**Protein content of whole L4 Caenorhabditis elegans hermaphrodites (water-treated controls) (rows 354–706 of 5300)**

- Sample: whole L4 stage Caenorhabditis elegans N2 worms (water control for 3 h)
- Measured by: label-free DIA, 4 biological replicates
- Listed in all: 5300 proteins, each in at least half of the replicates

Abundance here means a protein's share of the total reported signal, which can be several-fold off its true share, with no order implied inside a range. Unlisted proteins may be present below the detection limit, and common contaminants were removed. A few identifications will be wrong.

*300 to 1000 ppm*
id	protein
aars-2	Alanine--tRNA ligase, cytoplasmic
ads-1	Alkyldihydroxyacetonephosphate synthase
adss-1	Adenylosuccinate synthetase
bcat-1	Branched-chain-amino-acid aminotransferase, cytosolic
bckd-1A	2-oxoisovalerate dehydrogenase subunit alpha, mitochondrial
C01G8.5b	FERM domain-containing protein
C08F11.8	UDP-glucuronosyltransferase
C27H6.4b	TPR_REGION domain-containing protein
C30G12.2	
C34C12.8	GrpE protein homolog, mitochondrial
C34E7.4	
C34G6.6a	
C47E12.5a	UBA_e1_C domain-containing protein
C52D10.13	Col_cuticle_N domain-containing protein
cct-3	T-complex protein 1 subunit gamma
cct-6	T-complex protein 1 subunit zeta
col-12/col-13	Cuticle collagen 12
copb-2	Probable coatomer subunit beta'
copd-1	Probable coatomer subunit delta
copg-1	Probable coatomer subunit gamma
cri-3	Conserved regulator of innate immunity protein 3
cyn-6	Peptidyl-prolyl cis-trans isomerase 6
dlat-1	Dihydrolipoyllysine-residue acetyltransferase component of pyruvate dehydrogenase complex, mitochondrial
dpy-18	Prolyl 4-hydroxylase subunit alpha-1
dpyd-1	Dihydropyrimidine dehydrogenase [NADP(+)]
E02D9.1	KH domain-containing protein
E04F6.5a	Probable acyl-CoA dehydrogenase
eif-2beta	Eukaryotic translation initiation factor 2 subunit 2
eif-3.B	Eukaryotic translation initiation factor 3 subunit B
eif-3.D	Eukaryotic translation initiation factor 3 subunit D
eif-3.H	Eukaryotic translation initiation factor 3 subunit H
eif-3.I	Eukaryotic translation initiation factor 3 subunit I
erfa-1	Eukaryotic peptide chain release factor subunit 1
F20G4.3	
F29C4.2	COX6C domain-containing protein
F29G6.3a	
F35G12.2	Isocitrate dehydrogenase
F37C4.5	Protein F37C4.5
F38B2.1e	Intermediate filament protein ifa-1
F40E10.3	Calsequestrin
F40F9.6b	DUF5110 domain-containing protein
F44F4.11	Tubulin alpha chain
F49E2.5a	
F49H12.5	
F52B11.3	
F52D1.1	Gal_mutarotas_2 domain-containing protein
F52E4.1a	
F54D5.7	Probable glutaryl-CoA dehydrogenase, mitochondrial
F56D3.1	
F58D5.1a	
F58E10.3a	ATP-dependent helicase (DEAD box)
F59C6.5	
fars-3	Phenylalanine--tRNA ligase beta subunit
fat-7	Delta(9)-fatty-acid desaturase fat-7
glp-4	Valine--tRNA ligase
gmpr-1	GMP reductase
gsr-1	Glutathione reductase, mitochondrial
H19M22.2b	
his-24	Histone 24
hpd-1	4-hydroxyphenylpyruvate dioxygenase
hrpa-1	Heterogeneous nuclear ribonucleoprotein A1
icl-1	Bifunctional glyoxylate cycle protein
immt-1	MICOS complex subunit MIC60-1
K06G5.1	VWFA domain-containing protein
K12C11.1a	AMP_N domain-containing protein
kin-19	Casein kinase I isoform alpha
lap-2	Putative aminopeptidase W07G4.4
larp-1	La-related protein 1
lars-1	Leucine--tRNA ligase
ldp-1	Lipid droplet localized protein
let-754	Adenylate kinase
ltd-1	Lim and transglutaminase domain protein ltd-1
M02D8.1	Ig-like domain-containing protein
M110.4a	MIF4G domain-containing protein
map-2	Methionine aminopeptidase 2
mif-2	MIF-like protein mif-2
nlt-1	Non-specific lipid-transfer protein-like 1
nog-1	Nucleolar GTP-binding protein 1
nucl-1	Nucleolin homolog 1
ostb-1	Dolichyl-diphosphooligosaccharide--protein glycosyltransferase 48 kDa subunit
pas-1	Proteasome subunit alpha type-6
pas-5	Proteasome subunit alpha type-5
pas-7	Proteasome subunit alpha type-3
pcca-1	Propionyl-CoA carboxylase alpha chain, mitochondrial
pfd-6	Probable prefoldin subunit 6
pgl-1	Guanyl-specific ribonuclease pgl-1
pmt-1	Phosphoethanolamine N-methyltransferase 1
pyr-1	Multifunctional protein pyr-1
qars-1	Probable glutamine--tRNA ligase
R05F9.6	
R11H6.1	M20_dimer domain-containing protein
rab-11.1	Ras-related protein rab-11.1
rab-6.2	Ras-related protein rab-6.2
ribo-1	Dolichyl-diphosphooligosaccharide--protein glycosyltransferase subunit 1
rpn-2	26S proteasome non-ATPase regulatory subunit 1
rpt-2	Probable 26S proteasome regulatory subunit 4
rpt-6	26S proteasome regulatory subunit 8
rsp-2	Probable splicing factor, arginine/serine-rich 2
smo-1	Small ubiquitin-related modifier
sod-2	Superoxide dismutase [Mn] 1, mitochondrial
T02G5.7	
T05H4.12	
T08B2.7a	
T11B7.4d	
T12D8.2	RRM domain-containing protein
T14G12.3	
T18H9.2	Peptidase A1 domain-containing protein
T19B10.2	
T19H12.2	Acidic leucine-rich nuclear phosphoprotein 32-related protein 2
T20H4.3a	
T22D1.9	26S proteasome non-ATPase regulatory subunit 2
T23E7.2a	
T25B9.9	6-phosphogluconate dehydrogenase, decarboxylating
T25C12.3	
unc-116	Kinesin heavy chain
vha-10	Probable V-type proton ATPase subunit G
W01F3.3b	
W02D3.1	Cytochrome b5 heme-binding domain-containing protein
W04D2.1a	
W05G11.6	PEPCK_GTP domain-containing protein
W08F4.6	
Y113G7A.3	Protein transport protein SEC23
Y25C1A.5	Coatomer subunit beta
Y39G10AR.8	Tr-type G domain-containing protein
Y40B1B.5	
Y41E3.2	Col_cuticle_N domain-containing protein
Y45G12B.1	
Y45G12C.2a	Glutathione S-transferase P 10
Y48A6B.3	Putative H/ACA ribonucleoprotein complex subunit 2-like protein
Y53G8AL.2	NAD(P)-bd_dom domain-containing protein
Y54F10AM.8	Putative phospholipase B-like 3
Y56A3A.32a	
Y57A10A.23	Thioredoxin domain-containing protein
Y65B4BR.6a	Ground-like domain-containing protein
Y66H1B.2h	Calponin-homology (CH) domain-containing protein
Y67D8C.10a	Calcium-transporting ATPase
Y69F12A.2a	Aldedh domain-containing protein
Y71A12B.1a	40S ribosomal protein S6
Y71F9AL.9	
Y71H2AM.5	
Y87G2A.8a	Glucose-6-phosphate isomerase
ZC247.1	
ZC434.5	
ZC64.2	
ZK1151.1b	GAR domain-containing protein
ZK20.3	
ZK6.11a	
ZK856.7	

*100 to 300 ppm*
id	protein
acly-1	Probable ATP-citrate synthase
alh-13	Probable delta-1-pyrroline-5-carboxylate synthase
apy-1	Apyrase apy-1
arf-1	ADP-ribosylation factor 1-like 2
asna-1	ATPase asna-1
atad-3	ATPase family AAA domain-containing protein 3
B0250.5	Probable 3-hydroxyisobutyrate dehydrogenase, mitochondrial
B0272.3	Probable 3-hydroxyacyl-CoA dehydrogenase B0272.3
B0334.3a	
B0495.7	Putative endoplasmic reticulum metallopeptidase 1-A
bli-1	Cuticle collagen bli-1
C01B10.11	
C01G10.8	Aha1_N domain-containing protein
C05C10.3	Probable succinyl-CoA:3-ketoacid coenzyme A transferase, mitochondrial
C05C8.3	Peptidylprolyl isomerase
C06G3.5a	A_deaminase domain-containing protein
C09H10.3	NADH dehydrogenase [ubiquinone] flavoprotein 1, mitochondrial
C14B9.2	Probable protein disulfide-isomerase A4
C15H9.9	
C17G10.8	SCP2 domain-containing protein
C18B2.5a	
C23G10.2	RutC family protein C23G10.2
C24A3.2a	
C29H12.2	TPT domain-containing protein
C32D5.8b	Thioredoxin domain-containing protein
C34F11.3a	AMP deaminase
C44F1.3	Galectin
C44H4.3	
C50B6.4	Col_cuticle_N domain-containing protein
cchl-1	Probable holocytochrome-c-type synthase
chch-3	MICOS complex subunit MIC19
chdp-1	Calponin homology domain-containing protein
cif-1	COP9/Signalosome and eIF3 complex-shared subunit 1
col-14	Cuticle collagen 14
col-38	Cuticle collagen 38
cope-1	Coatomer subunit epsilon
cox-5A	Cytochrome c oxidase subunit 5A, mitochondrial
cox-6A	Cytochrome c oxidase subunit 6A, mitochondrial
cpz-1	Cathepsin Z-1
cysl-1	Cysteine synthase 1
cysl-2	Bifunctional L-3-cyanoalanine synthase/cysteine synthase
dbt-1	Lipoamide acyltransferase component of branched-chain alpha-keto acid dehydrogenase complex, mitochondrial
deb-1	Vinculin
dif-1	Protein dif-1
egl-4	cGMP-dependent protein kinase egl-4
eif-3.C	Eukaryotic translation initiation factor 3 subunit C
eif-3.F	Eukaryotic translation initiation factor 3 subunit F
eif-3.G	Eukaryotic translation initiation factor 3 subunit G
elo-1	Long chain fatty acid elongase 1
elo-5	Long chain fatty acid elongase 5
F01G4.2a	
F09E10.3	
F10G7.8	PCI domain-containing protein
F13E6.1	Uncharacterized protein F13E6.1
F18E2.2	
F19C7.1	
F21D5.7	Signal recognition particle 54 kDa protein
F21F8.3	Peptidase A1 domain-containing protein
F22B5.10	Calcium load-activated calcium channel homolog
F26H9.5	Probable phosphoserine aminotransferase
F27D4.4	Zinc finger CCCH domain-containing protein 15 homolog
F29B9.11	
F32B6.2	
F33D11.10	
F36H1.6	10-formyltetrahydrofolate dehydrogenase
F37C12.7	long-chain-fatty-acid-CoA ligase
F39B2.10	
F40A3.3	Phosphatidylethanolamine-binding protein homolog F40A3.3
F42A10.5	
F44E7.4b	
F47G9.1	GOLD domain-containing protein
F49C12.11	Translation machinery-associated protein 7 homolog
F54C8.1	Probable 3-hydroxyacyl-CoA dehydrogenase F54C8.1
F54F11.2a	
F55B11.1	
F56B3.5	
F57B1.3	Col_cuticle_N domain-containing protein
F57H12.6	
glh-1	ATP-dependent RNA helicase glh-1
glh-4	ATP-dependent RNA helicase glh-4
gmps-1	Probable GMP synthase [glutamine-hydrolyzing]
gpx-2	Glutathione peroxidase 2
gspd-1	Glucose-6-phosphate 1-dehydrogenase
gst-36	Probable glutathione S-transferase gst-36
gsy-1	Glycogen [starch] synthase
H04M03.4	Amino_oxidase domain-containing protein
H06H21.3	S1-like domain-containing protein
H21P03.1	HTH cro\/C1-type domain-containing protein
hars-1	Histidine--tRNA ligase
iars-1	Isoleucine--tRNA ligase, cytoplasmic
idhb-1	Probable isocitrate dehydrogenase [NAD] subunit beta, mitochondrial
ife-1	Eukaryotic translation initiation factor 4E-1
ife-2	Eukaryotic translation initiation factor 4E-2
irg-7	Protein irg-7
K04G7.4a	NADH dehydrogenase [ubiquinone] 1 alpha subcomplex subunit 10, mitochondrial
K06A5.6	Probable acyl-CoA dehydrogenase
K07A1.8	L-type lectin-like domain-containing protein
K08D12.1	Proteasome subunit beta
K08D12.3a	CCHC-type domain-containing protein
K08H10.1k	
K09E2.3	
K10C2.1	Carboxypeptidase
K11C4.3b	Spectrin beta chain
K11H3.3	Putative tricarboxylate transport protein, mitochondrial
ketn-1	Kettin homolog
laf-1	ATP-dependent RNA helicase laf-1
lbp-5	Fatty acid-binding protein homolog 5
ldh-1	L-lactate dehydrogenase
lsm-4	Probable U6 snRNA-associated Sm-like protein LSm4
M04G12.2	Pept_C1 domain-containing protein
M18.7a	FoP_duplication domain-containing protein
M7.1	Ubiquitin-conjugating enzyme E2 2
mag-1	Protein mago nashi homolog
mboa-6	Lysophospholipid acyltransferase 5
mccc-2	Probable methylcrotonoyl-CoA carboxylase beta chain, mitochondrial
mev-1	Succinate dehydrogenase cytochrome b560 subunit, mitochondrial
mlc-5	Myosin-2 essential light chain
mrps-15	Small ribosomal subunit protein uS15m
msp-77	Major sperm protein 77/79
nars-1	Asparagine--tRNA ligase, cytoplasmic
ndua-12	Probable NADH dehydrogenase [ubiquinone] 1 alpha subcomplex subunit 12
nduf-7	Probable NADH dehydrogenase [ubiquinone] iron-sulfur protein 7, mitochondrial
nkb-3	Probable sodium/potassium-transporting ATPase subunit beta-3
nmt-1	Probable glycylpeptide N-tetradecanoyltransferase
nra-4	Nicotinic receptor-associated protein 4
nrfl-1	Na(+)/H(+) exchange regulatory cofactor-like protein nrfl-1
paa-1	Probable serine/threonine-protein phosphatase PP2A regulatory subunit
pah-1	Phenylalanine-4-hydroxylase
pdha-1	Probable pyruvate dehydrogenase E1 component subunit alpha, mitochondrial
pfk-1.1	ATP-dependent 6-phosphofructokinase 1
prp-19	Pre-mRNA-processing factor 19
pyc-1	Pyruvate carboxylase 1
R02D3.1a	
R05D3.6	Putative ATP synthase subunit epsilon, mitochondrial
R05F9.10	
R06F6.9	ACB domain-containing protein
R12C12.1a	Glycine cleavage system P protein
R12E2.11	Orotate phosphoribosyltransferase
rars-1	Probable arginine--tRNA ligase, cytoplasmic
rpl-11.1	Large ribosomal subunit protein uL5A
rpn-13	Proteasomal ubiquitin receptor ADRM1 homolog
rpn-3	26S proteasome non-ATPase regulatory subunit 3
rpn-7	26S proteasome non-ATPase regulatory subunit 6
rps-27A	Ubiquitin-like protein 1-ribosomal protein eS31 fusion protein
rpt-1	26S proteasome regulatory subunit 7
rsp-3	Probable splicing factor, arginine/serine-rich 3
rsp-6	Probable splicing factor, arginine/serine-rich 6
sams-3	Probable S-adenosylmethionine synthase 3
sdhb-1	Succinate dehydrogenase [ubiquinone] iron-sulfur subunit, mitochondrial
spg-7	AFG3-like protein spg-7
stt-3	Dolichyl-diphosphooligosaccharide--protein glycosyltransferase subunit stt-3
sucg-1	Succinate--CoA ligase [GDP-forming] subunit beta, mitochondrial
T06D8.8	PCI domain-containing protein
T08B2.9a	AA_TRNA_LIGASE_II domain-containing protein
T09B4.8	
T10E9.7	Complex1_30kDa domain-containing protein
T10H9.5a	ABC transmembrane type-1 domain-containing protein
T20B12.7	Anamorsin homolog
T21H3.1a	Lipase_3 domain-containing protein
T22D1.3	Inosine-5'-monophosphate dehydrogenase
T25G12.5	Probable acyl-CoA dehydrogenase
T26C5.1	
T27E9.7	
T28D6.6a	OBG-type G domain-containing protein
T28D9.1	Uncharacterized protein T28D9.1
tpp-2	Tripeptidyl-peptidase 2
ugt-46	Putative UDP-glucuronosyltransferase ugt-46
vha-6	V-type proton ATPase 116 kDa subunit a 3
vha-9	Probable V-type proton ATPase subunit F
vit-2	Vitellogenin-2
vit-3	Vitellogenin-3
vit-6	Vitellogenin-6
W01A8.4	
W02A2.2	
W02B12.15a	ZnF_CDGSH domain-containing protein
W02F12.5	Lipoyl-binding domain-containing protein
W03F8.5a	
W06H3.3	CTP synthase
W06H8.1b	
W09B6.1a	
Y23H5A.7a	tRNA-synt_1e domain-containing protein
Y34D9A.6	Glutaredoxin domain-containing protein
Y37E3.10a	S1 motif domain-containing protein
Y37E3.17a	
Y38F2AR.9	Protein transport protein Sec61 subunit beta
Y38H6C.1a	
Y39A1C.3	CSP domain-containing protein
Y39E4B.1	
Y47G6A.21	
Y48G9A.3	TOG domain-containing protein
Y53F4B.22a	
Y53F4B.30	
Y53G8AR.6	SAP domain-containing protein
Y54E10A.9b	
Y54G2A.18	
Y55F3AM.13	
Y65B4BL.5a	AMP-binding domain-containing protein
Y71F9AL.17	Coatomer subunit alpha
Y71H10B.1a	
Y80D3A.1	
ZC434.8	Probable arginine kinase ZC434.8
ZK1307.8	
ZK1321.4c	PDZ domain-containing protein
ZK686.3	Probable dolichyl-diphosphooligosaccharide--protein glycosyltransferase subunit 3
ZK973.10	